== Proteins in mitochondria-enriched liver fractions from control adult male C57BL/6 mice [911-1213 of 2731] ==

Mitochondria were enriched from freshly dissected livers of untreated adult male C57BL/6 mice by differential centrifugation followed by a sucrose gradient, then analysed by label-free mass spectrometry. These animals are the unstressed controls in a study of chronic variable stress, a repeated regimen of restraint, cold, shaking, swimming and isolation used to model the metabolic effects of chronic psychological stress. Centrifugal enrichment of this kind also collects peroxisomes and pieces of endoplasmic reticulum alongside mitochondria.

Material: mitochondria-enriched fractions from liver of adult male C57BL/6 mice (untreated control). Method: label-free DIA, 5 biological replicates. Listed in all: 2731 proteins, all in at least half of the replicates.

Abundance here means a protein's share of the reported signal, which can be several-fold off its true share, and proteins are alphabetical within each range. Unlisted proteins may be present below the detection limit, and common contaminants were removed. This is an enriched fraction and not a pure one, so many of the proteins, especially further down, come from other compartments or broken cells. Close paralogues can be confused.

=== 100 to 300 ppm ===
Acad10 (Acyl-CoA dehydrogenase family member 10); Acot4 (Peroxisomal succinyl-coenzyme A thioesterase): usual location: peroxisome; Acot8 (Acyl-coenzyme A thioesterase 8): usual location: peroxisome; Acot9 (Acyl-coenzyme A thioesterase 9, mitochondrial): usual location: mitochondrion; Agpat3 (1-acyl-sn-glycerol-3-phosphate acyltransferase gamma): usual location: endoplasmic reticulum and nucleus; Akr1d1 (Aldo-keto reductase family 1 member D1): usual location: cytoplasm; Alg5 (Dolichyl-phosphate beta-glucosyltransferase): usual location: endoplasmic reticulum; Apom (Apolipoprotein M): usual location: secreted; Arf6 (ADP-ribosylation factor 6): usual location: cytoplasm and cytosol; Atp11c (Phospholipid-transporting ATPase 11C): usual location: cell membrane and endoplasmic reticulum; Atp13a1 (Endoplasmic reticulum transmembrane helix translocase): usual location: endoplasmic reticulum; Atp5me (ATP synthase F(0) complex subunit e, mitochondrial): usual location: mitochondrion; Atp5pf (ATP synthase peripheral stalk subunit F6, mitochondrial): usual location: mitochondrion; Azgp1 (Zinc-alpha-2-glycoprotein): usual location: secreted; Blvrb (Flavin reductase (NADPH)): usual location: cytoplasm; Cct4 (T-complex protein 1 subunit delta): usual location: cytoplasm and melanosome.
Cfh (Complement factor H): usual location: secreted; Copa (Coatomer subunit alpha): usual location: cytoplasm and Golgi; Ctsl (Procathepsin L): usual location: lysosome and apical cell membrane; Cyp4a10 (Cytochrome P450 4A10): usual location: endoplasmic reticulum and microsome membrane; Ddx1 (ATP-dependent RNA helicase DDX1): usual location: nucleus and cytoplasm; Dhfr (Dihydrofolate reductase): usual location: mitochondrion and cytoplasm; Dhrs7b (Dehydrogenase/reductase SDR family member 7B): usual location: endoplasmic reticulum; Dhx15 (ATP-dependent RNA helicase DHX15): usual location: nucleus and nucleolus; Dnaja1 (DnaJ homolog subfamily A member 1): usual location: membrane and cytoplasm; Edf1 (Endothelial differentiation-related factor 1): usual location: cytoplasm and nucleus; Eif2a (Eukaryotic translation initiation factor 2A); Eif3a (Eukaryotic translation initiation factor 3 subunit A): usual location: cytoplasm and cytoskeleton; Emc2 (ER membrane protein complex subunit 2): usual location: endoplasmic reticulum; Eno3 (Beta-enolase): usual location: cytoplasm; Fabp5 (Fatty acid-binding protein 5): usual location: cytoplasm and nucleus; Fkbp11 (Peptidyl-prolyl cis-trans isomerase FKBP11): usual location: membrane.
Gatd1 (Glutamine amidotransferase-like class 1 domain-containing protein 1): usual location: secreted and early endosome; Glb1 (Beta-galactosidase): usual location: lysosome; Gls2 (Glutaminase liver isoform, mitochondrial): usual location: mitochondrion; Gpld1 (Phosphatidylinositol-glycan-specific phospholipase D): usual location: secreted; H3-5/H3-3a (Histone H3.3C): usual location: nucleus and chromosome; Hexb (Beta-hexosaminidase subunit beta): usual location: lysosome and cytoplasmic vesicle; Iars2 (Isoleucine--tRNA ligase, mitochondrial): usual location: mitochondrion; L2hgdh (L-2-hydroxyglutarate dehydrogenase, mitochondrial): usual location: mitochondrion; Lclat1 (Lysocardiolipin acyltransferase 1): usual location: endoplasmic reticulum; Ldah (Lipid droplet-associated hydrolase): usual location: lipid droplet and endoplasmic reticulum; Lsr (Lipolysis-stimulated lipoprotein receptor): usual location: cell membrane and cell junction; Mbl1 (Mannose-binding protein A): usual location: secreted; Mtdh (Protein LYRIC): usual location: endoplasmic reticulum and nucleus; Mtx2 (Metaxin-2): usual location: mitochondrion; Mug2 (Murinoglobulin-2): usual location: secreted; Ndufa11 (NADH dehydrogenase [ubiquinone] 1 alpha subcomplex subunit 11): usual location: mitochondrion.
Ndufb4 (NADH dehydrogenase [ubiquinone] 1 beta subcomplex subunit 4): usual location: mitochondrion; Ndufs5 (NADH dehydrogenase [ubiquinone] iron-sulfur protein 5): usual location: mitochondrion; Nit1 (Deaminated glutathione amidase): usual location: mitochondrion and cytoplasm; Npc1 (NPC intracellular cholesterol transporter 1): usual location: late endosome membrane and lysosome; Pebp1 (Phosphatidylethanolamine-binding protein 1): usual location: cytoplasm; Pex11g (Peroxisomal membrane protein 11C): usual location: peroxisome; Pex26 (Peroxisome assembly protein 26): usual location: peroxisome; Plbd1 (Phospholipase B-like 1): usual location: lysosome; Plbd2 (Putative phospholipase B-like 2): usual location: lysosome; Pls3 (Plastin-3): usual location: cytoplasm; Psmd12 (26S proteasome non-ATPase regulatory subunit 12); Ptbp1 (Polypyrimidine tract-binding protein 1): usual location: nucleus; Purb (Transcriptional regulator protein Pur-beta): usual location: nucleus; Pygb (Glycogen phosphorylase, brain form); Ran (GTP-binding nuclear protein Ran): usual location: nucleus and cytoplasm; Scfd1 (Sec1 family domain-containing protein 1): usual location: cytoplasm and endoplasmic reticulum.
Sec23a (Protein transport protein Sec23A): usual location: cytoplasmic vesicle and copii-coated vesicle membrane; Sec61g (Protein transport protein Sec61 subunit gamma): usual location: endoplasmic reticulum; Serpina3n (Serine protease inhibitor A3N): usual location: secreted; Slc38a3 (Sodium-coupled neutral amino acid transporter 3): usual location: cell membrane and basolateral cell membrane; Srp68 (Signal recognition particle subunit SRP68): usual location: cytoplasm and nucleus; Stim1 (Stromal interaction molecule 1): usual location: cell membrane and endoplasmic reticulum; Sult1a1 (Sulfotransferase 1A1): usual location: cytoplasm; Sult1d1 (Sulfotransferase 1 family member D1): usual location: cytoplasm; Timm23 (Mitochondrial import inner membrane translocase subunit Tim23): usual location: mitochondrion; Tmem38b (Trimeric intracellular cation channel type B): usual location: endoplasmic reticulum; Tmx1 (Thioredoxin-related transmembrane protein 1): usual location: endoplasmic reticulum and mitochondrion; Ttn (Titin): usual location: cytoplasm and nucleus; Ttpa (Alpha-tocopherol transfer protein): usual location: cytoplasm; Tubb4b (Tubulin beta-4B chain): usual location: cytoplasm and cytoskeleton; Ube2g2 (Ubiquitin-conjugating enzyme E2 G2): usual location: endoplasmic reticulum and lipid droplet; Xylb (Xylulose kinase).
Zmpste24 (CAAX prenyl protease 1 homolog): usual location: endoplasmic reticulum and nucleus.

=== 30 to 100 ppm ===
Abcb6 (ATP-binding cassette sub-family B member 6): usual location: cell membrane and mitochondrion; Abcb7 (Iron-sulfur clusters transporter ABCB7, mitochondrial): usual location: mitochondrion; Abce1 (ATP-binding cassette sub-family E member 1): usual location: cytoplasm and mitochondrion; Abhd12 (Lysophosphatidylserine lipase ABHD12): usual location: endoplasmic reticulum and mitochondrion; Abhd3 (Phospholipase ABHD3): usual location: membrane; Acp1 (Low molecular weight phosphotyrosine protein phosphatase): usual location: cytoplasm; Acsl4 (Long-chain-fatty-acid--CoA ligase 4): usual location: mitochondrion and peroxisome; Acss2 (Acetyl-coenzyme A synthetase, cytoplasmic): usual location: cytoplasm and cytosol; Actn1 (Alpha-actinin-1): usual location: cytoplasm and cytoskeleton; Actr2 (Actin-related protein 2): usual location: cytoplasm and cytoskeleton; Adpgk (ADP-dependent glucokinase): usual location: secreted; Agmo (Alkylglycerol monooxygenase): usual location: endoplasmic reticulum; Ahsg (Alpha-2-HS-glycoprotein): usual location: secreted; Ak4 (Adenylate kinase 4, mitochondrial): usual location: mitochondrion; Ambp (Protein AMBP): usual location: secreted and endoplasmic reticulum; Amfr (E3 ubiquitin-protein ligase AMFR): usual location: endoplasmic reticulum; Amt (Aminomethyltransferase, mitochondrial): usual location: mitochondrion; Apoh (Beta-2-glycoprotein 1): usual location: secreted; Apoo (MICOS complex subunit Mic26): usual location: mitochondrion and endoplasmic reticulum; Apool (MICOS complex subunit Mic27): usual location: mitochondrion; Arcn1 (Coatomer subunit delta): usual location: cytoplasm and Golgi; Arhgdia (Rho GDP-dissociation inhibitor 1): usual location: cytoplasm; Arpc3 (Actin-related protein 2/3 complex subunit 3): usual location: cytoplasm and cytoskeleton; Asph (Aspartyl/asparaginyl beta-hydroxylase): usual location: endoplasmic reticulum and sarcoplasmic reticulum membrane.
Btd (Biotinidase): usual location: secreted and extracellular space; Capza2 (F-actin-capping protein subunit alpha-2); Cbs (Cystathionine beta-synthase): usual location: cytoplasm and nucleus; Cct2 (T-complex protein 1 subunit beta): usual location: cytoplasm; Cct5 (T-complex protein 1 subunit epsilon): usual location: cytoplasm and cytoskeleton; Cd68 (Macrosialin): usual location: endosome membrane and lysosome; Cdc42 (Cell division control protein 42 homolog): usual location: cell membrane and midbody; Cfl2 (Cofilin-2): usual location: nucleus and cytoplasm; Clcc1 (Chloride channel CLIC-like protein 1): usual location: endoplasmic reticulum; Clptm1 (Putative lipid scramblase CLPTM1): usual location: membrane; Cmpk1 (UMP-CMP kinase): usual location: nucleus and cytoplasm; Colgalt1 (Procollagen galactosyltransferase 1): usual location: endoplasmic reticulum; Copb1 (Coatomer subunit beta): usual location: cytoplasm and Golgi; Copb2 (Coatomer subunit beta'): usual location: cytoplasm and cytosol; Cox7b (Cytochrome c oxidase subunit 7B, mitochondrial): usual location: mitochondrion; Crat (Carnitine O-acetyltransferase): usual location: endoplasmic reticulum and peroxisome; Creld1 (Protein disulfide isomerase Creld1): usual location: membrane; Csde1 (Cold shock domain-containing protein E1): usual location: cytoplasm and stress granule; Ctss (Cathepsin S): usual location: lysosome and secreted; Cyp39a1 (24-hydroxycholesterol 7-alpha-hydroxylase): usual location: endoplasmic reticulum and microsome membrane; Dars1 (Aspartate--tRNA ligase, cytoplasmic): usual location: cytoplasm; Dcakd (Dephospho-CoA kinase domain-containing protein); Ddb1 (DNA damage-binding protein 1): usual location: cytoplasm and nucleus; Ddrgk1 (DDRGK domain-containing protein 1): usual location: endoplasmic reticulum.
Derl2 (Derlin-2): usual location: endoplasmic reticulum; Dglucy (D-glutamate cyclase, mitochondrial): usual location: mitochondrion; Dhdh (Trans-1,2-dihydrobenzene-1,2-diol dehydrogenase); Dnaja3 (DnaJ homolog subfamily A member 3, mitochondrial): usual location: mitochondrion and cytoplasm; Dnajc11 (DnaJ homolog subfamily C member 11): usual location: mitochondrion; Dpyd (Dihydropyrimidine dehydrogenase [NADP(+)]): usual location: cytoplasm; Drg1 (Developmentally-regulated GTP-binding protein 1): usual location: nucleus and cytoplasm; Ehd3 (EH domain-containing protein 3): usual location: recycling endosome membrane and cell membrane; Eif2s3y (Eukaryotic translation initiation factor 2 subunit 3, Y-linked); Eif3b (Eukaryotic translation initiation factor 3 subunit B): usual location: cytoplasm and stress granule; Eif3c (Eukaryotic translation initiation factor 3 subunit C): usual location: cytoplasm; Eif4e2 (Eukaryotic translation initiation factor 4E type 2): usual location: cytoplasm and p-body; Eif5 (Eukaryotic translation initiation factor 5): usual location: cytoplasm; Elovl5 (Very long chain fatty acid elongase 5): usual location: endoplasmic reticulum and cell projection; Emc4 (ER membrane protein complex subunit 4): usual location: endoplasmic reticulum; Ermp1 (Endoplasmic reticulum metallopeptidase 1): usual location: endoplasmic reticulum; Ero1b (ERO1-like protein beta): usual location: endoplasmic reticulum; Fam210a (Protein FAM210A): usual location: membrane and mitochondrion; Fdft1 (Squalene synthase): usual location: endoplasmic reticulum; Fdps (Farnesyl pyrophosphate synthase): usual location: cytoplasm; Fdxr (NADPH:adrenodoxin oxidoreductase, mitochondrial): usual location: mitochondrion; Fkbp3 (Peptidyl-prolyl cis-trans isomerase FKBP3): usual location: nucleus; Fkbp8 (Peptidyl-prolyl cis-trans isomerase FKBP8): usual location: mitochondrion; Fndc3a (Fibronectin type-III domain-containing protein 3A): usual location: Golgi.
FRRS1 (Ferric-chelate reductase 1): usual location: membrane; G3bp1 (Ras GTPase-activating protein-binding protein 1): usual location: cytoplasm and cytosol; Galm (Galactose mutarotase): usual location: cytoplasm; Gclm (Glutamate--cysteine ligase regulatory subunit); Gldc (Glycine dehydrogenase (decarboxylating), mitochondrial): usual location: mitochondrion; Glod4 (Glyoxalase domain-containing protein 4): usual location: mitochondrion; Glyctk (Glycerate kinase): usual location: cytoplasm; Gnai3 (Guanine nucleotide-binding protein G(i) subunit alpha-3): usual location: cytoplasm and cell membrane; Gpd1l (Glycerol-3-phosphate dehydrogenase 1-like protein): usual location: cytoplasm; Gpi (Glucose-6-phosphate isomerase): usual location: cytoplasm and secreted; Gsr (Glutathione reductase, mitochondrial): usual location: mitochondrion and cytoplasm; Gsta4 (Glutathione S-transferase A4): usual location: cytoplasm; Gstt3 (Glutathione S-transferase theta-3): usual location: cytoplasm; H2-K1 (H-2 class I histocompatibility antigen, K-B alpha chain): usual location: membrane; Hint1 (Adenosine 5'-monophosphoramidase HINT1): usual location: cytoplasm and nucleus; Hmgb1 (High mobility group protein B1): usual location: nucleus and cytoplasm; Hnrnpa2b1 (Heterogeneous nuclear ribonucleoproteins A2/B1): usual location: nucleus and nucleoplasm; Hnrnpd (Heterogeneous nuclear ribonucleoprotein D0): usual location: nucleus and cytoplasm; Hnrnpf (Heterogeneous nuclear ribonucleoprotein F): usual location: nucleus and nucleoplasm; Iah1 (Isoamyl acetate-hydrolyzing esterase 1 homolog); Ide (Insulin-degrading enzyme): usual location: cytoplasm and cytosol; Idh3g (Isocitrate dehydrogenase [NAD] subunit gamma 1, mitochondrial): usual location: mitochondrion; Idi1 (Isopentenyl-diphosphate Delta-isomerase 1): usual location: peroxisome; Ighm (Immunoglobulin heavy constant mu): usual location: secreted and cell membrane.
Igkc (Immunoglobulin kappa constant); Ilvbl (2-hydroxyacyl-CoA lyase 2): usual location: endoplasmic reticulum; Isg15 (Ubiquitin-like protein ISG15): usual location: cytoplasm and secreted; Itih2 (Inter-alpha-trypsin inhibitor heavy chain H2): usual location: secreted; Itih4 (Inter alpha-trypsin inhibitor, heavy chain 4): usual location: secreted; Kynu (Kynureninase): usual location: cytoplasm and cytosol; Lrpap1 (Alpha-2-macroglobulin receptor-associated protein): usual location: rough endoplasmic reticulum lumen and endoplasmic reticulum; Man2a1 (Alpha-mannosidase 2): usual location: Golgi; Mboat7 (Membrane-bound acylglycerophosphatidylinositol O-acyltransferase MBOAT7): usual location: endoplasmic reticulum; Mecr (Enoyl-[acyl-carrier-protein] reductase, mitochondrial): usual location: mitochondrion; Mesd (LRP chaperone MESD): usual location: endoplasmic reticulum; Mix23 (Protein MIX23); Mrc1 (Macrophage mannose receptor 1): usual location: endosome membrane and cell membrane; Mrpl12 (Large ribosomal subunit protein bL12m): usual location: mitochondrion; Mrps23 (Small ribosomal subunit protein mS23): usual location: mitochondrion; Mtnd1 (NADH-ubiquinone oxidoreductase chain 1): usual location: mitochondrion; Mtnd5 (NADH-ubiquinone oxidoreductase chain 5): usual location: mitochondrion; Myl6 (Myosin light polypeptide 6); Napa (Alpha-soluble NSF attachment protein): usual location: cell membrane; Napsa (Napsin-A): usual location: secreted; Nat8 (N-acetyltransferase 8): usual location: endoplasmic reticulum; Ncstn (Nicastrin): usual location: membrane and cytoplasmic vesicle membrane; Ndufa7 (NADH dehydrogenase [ubiquinone] 1 alpha subcomplex subunit 7): usual location: mitochondrion; Ndufb7 (NADH dehydrogenase [ubiquinone] 1 beta subcomplex subunit 7): usual location: mitochondrion.
Ndufb9 (NADH dehydrogenase [ubiquinone] 1 beta subcomplex subunit 9): usual location: mitochondrion; Nfs1 (Cysteine desulfurase): usual location: mitochondrion; Nhlrc3 (NHL repeat-containing protein 3); Opa1 (Dynamin-like GTPase OPA1, mitochondrial): usual location: mitochondrion; Ostc (Oligosaccharyltransferase complex subunit OSTC): usual location: endoplasmic reticulum and membrane; Oxsm (3-oxoacyl-[acyl-carrier-protein] synthase, mitochondrial): usual location: mitochondrion; P01864 (Ig gamma-2A chain C region secreted form): usual location: secreted; P01878 (Ig alpha chain C region); Papss2 (Bifunctional 3'-phosphoadenosine 5'-phosphosulfate synthase 2); Paqr9 (Membrane progesterone receptor epsilon): usual location: cell membrane; Park7 (Parkinson disease protein 7 homolog): usual location: cell membrane and cytoplasm; Pbld2 (Phenazine biosynthesis-like domain-containing protein 2); Pdhx (Pyruvate dehydrogenase protein X component, mitochondrial): usual location: mitochondrion; Pex11b (Peroxisomal membrane protein 11B): usual location: peroxisome; Pex5 (Peroxisomal targeting signal 1 receptor): usual location: cytoplasm and cytosol; Pgam1 (Phosphoglycerate mutase 1); Pgam5 (Serine/threonine-protein phosphatase PGAM5, mitochondrial): usual location: mitochondrion; Pgd (6-phosphogluconate dehydrogenase, decarboxylating): usual location: cytoplasm; Pkm (Pyruvate kinase PKM): usual location: cytoplasm and nucleus; Pmpca (Mitochondrial-processing peptidase subunit alpha): usual location: mitochondrion; Pnp (Purine nucleoside phosphorylase): usual location: cytoplasm; Pnpo (Pyridoxine-5'-phosphate oxidase); Poldip2 (Polymerase delta-interacting protein 2): usual location: mitochondrion and nucleus; Ppa2 (Inorganic pyrophosphatase 2, mitochondrial): usual location: mitochondrion.
Ppif (Peptidyl-prolyl cis-trans isomerase F, mitochondrial): usual location: mitochondrion; Prcp (Lysosomal Pro-X carboxypeptidase): usual location: lysosome; Prodh2 (Hydroxyproline dehydrogenase); Psma1 (Proteasome subunit alpha type-1): usual location: cytoplasm and nucleus; Psma4 (Proteasome subunit alpha type-4): usual location: cytoplasm and nucleus; Psma6 (Proteasome subunit alpha type-6): usual location: cytoplasm and nucleus; Psma7 (Proteasome subunit alpha type-7): usual location: cytoplasm and nucleus; Psme1 (Proteasome activator complex subunit 1); Ptcd3 (Small ribosomal subunit protein mS39): usual location: mitochondrion; Ptges3 (Prostaglandin E synthase 3): usual location: cytoplasm; Q91V76 (Ester hydrolase C11orf54 homolog): usual location: nucleus and cytoplasm; Qprt (Nicotinate-nucleotide pyrophosphorylase [carboxylating]); Rab14 (Ras-related protein Rab-14): usual location: recycling endosome and early endosome membrane; Rab5c (Ras-related protein Rab-5C): usual location: cell membrane and early endosome membrane; Rer1 (Protein RER1): usual location: Golgi; Rhob (Rho-related GTP-binding protein RhoB): usual location: late endosome membrane and cell membrane; Rmdn2 (Regulator of microtubule dynamics protein 2): usual location: membrane and cytoplasm; Rnaset2a/Rnaset2b (Ribonuclease T2-A): usual location: secreted and lysosome; Rps27 (Small ribosomal subunit protein eS27): usual location: cytoplasm and nucleus; Rps28 (Small ribosomal subunit protein eS28): usual location: cytoplasm and cytosol; Rtcb (RNA-splicing ligase RtcB homolog): usual location: nucleus and cytoplasm; RTRAF (RNA transcription, translation and transport factor protein): usual location: nucleus and cytoplasm; Sc5d (Lathosterol oxidase): usual location: endoplasmic reticulum; Scd1 (Acyl-CoA desaturase 1): usual location: endoplasmic reticulum and microsome membrane.
Sec24a (Protein transport protein Sec24A): usual location: cytoplasmic vesicle and copii-coated vesicle membrane; Sec62 (Translocation protein SEC62): usual location: endoplasmic reticulum; Septin11 (Septin-11): usual location: cytoplasm and cytoskeleton; Septin9 (Septin-9): usual location: cytoplasm and cytoskeleton; Sfxn2 (Sideroflexin-2): usual location: mitochondrion; Slc22a27 (Solute carrier family 22 member 27): usual location: cell membrane; Slc25a12 (Electrogenic aspartate/glutamate antiporter SLC25A12, mitochondrial): usual location: mitochondrion; Slc25a21 (Mitochondrial 2-oxodicarboxylate carrier): usual location: mitochondrion; Slc25a45 (Solute carrier family 25 member 45): usual location: mitochondrion; Slc2a2 (Solute carrier family 2, facilitated glucose transporter member 2): usual location: cell membrane; Slc35d1 (Nucleotide sugar transporter SLC35D1): usual location: endoplasmic reticulum; Smpd2 (Sphingomyelin phosphodiesterase 2): usual location: cell membrane; Smpdl3a (Cyclic GMP-AMP phosphodiesterase SMPDL3A): usual location: secreted; Spr (Sepiapterin reductase): usual location: cytoplasm; Sqle (Squalene monooxygenase): usual location: microsome membrane and endoplasmic reticulum; Srp54 (Signal recognition particle subunit SRP54): usual location: nucleus and cytoplasm; Srsf2 (Serine/arginine-rich splicing factor 2): usual location: nucleus and nucleoplasm; Srsf3 (Serine/arginine-rich splicing factor 3): usual location: nucleus and cytoplasm; Srsf7 (Serine/arginine-rich splicing factor 7): usual location: nucleus and cytoplasm; Ssr2 (Translocon-associated protein subunit beta): usual location: endoplasmic reticulum; Stoml2 (Stomatin-like protein 2, mitochondrial): usual location: cell membrane and mitochondrion; Synj2bp (Synaptojanin-2-binding protein): usual location: mitochondrion and cytoplasm; Taldo1 (Transaldolase): usual location: nucleus and cytoplasm; Tapbp (Tapasin): usual location: endoplasmic reticulum.
Tars1 (Threonine--tRNA ligase 1, cytoplasmic): usual location: cytoplasm; Tbl2 (Transducin beta-like protein 2); Tcp1 (T-complex protein 1 subunit alpha): usual location: cytoplasm and cytosol; Tdo2 (Tryptophan 2,3-dioxygenase); Tgm2 (Protein-glutamine gamma-glutamyltransferase 2): usual location: cytoplasm and cytosol; Timm44 (Mitochondrial import inner membrane translocase subunit TIM44): usual location: mitochondrion; Timm50 (Mitochondrial import inner membrane translocase subunit TIM50): usual location: mitochondrion; Tlcd4 (TLC domain-containing protein 4): usual location: membrane; Tmem109 (Voltage-gated monoatomic cation channel TMEM109): usual location: nucleus and endoplasmic reticulum; Tmem126a (Transmembrane protein 126A): usual location: mitochondrion; Tmem167a (Protein kish-A): usual location: Golgi; Tmx2 (Thioredoxin-related transmembrane protein 2): usual location: endoplasmic reticulum and mitochondrion; Tpm1 (Tropomyosin alpha-1 chain): usual location: cytoplasm and cytoskeleton; Trim14 (Tripartite motif-containing protein 14): usual location: mitochondrion and cytoplasmic vesicle; Ttc39c (Tetratricopeptide repeat protein 39C); Txnrd1 (Thioredoxin reductase 1, cytoplasmic): usual location: cytoplasm; Txnrd2 (Thioredoxin reductase 2, mitochondrial): usual location: mitochondrion; Tysnd1 (Peroxisomal leader peptide-processing protease): usual location: peroxisome; Ube2v2 (Ubiquitin-conjugating enzyme E2 variant 2); Ubxn4 (UBX domain-containing protein 4): usual location: endoplasmic reticulum and nucleus; Ufm1 (Ubiquitin-fold modifier 1): usual location: nucleus and cytoplasm; Upf1 (Regulator of nonsense transcripts 1): usual location: cytoplasm and p-body; Uqcr11 (Cytochrome b-c1 complex subunit 10): usual location: mitochondrion; Uqcrh (Cytochrome b-c1 complex subunit 6, mitochondrial): usual location: mitochondrion.
Usp10 (Ubiquitin carboxyl-terminal hydrolase 10): usual location: cytoplasm and nucleus; Vim (Vimentin): usual location: cytoplasm and cytoskeleton; Vps35 (Vacuolar protein sorting-associated protein 35): usual location: cytoplasm and membrane; Xdh (Xanthine dehydrogenase/oxidase): usual location: cytoplasm and peroxisome; Yif1a (Protein YIF1A): usual location: endoplasmic reticulum and Golgi; Ywhae (14-3-3 protein epsilon): usual location: nucleus and cytoplasm.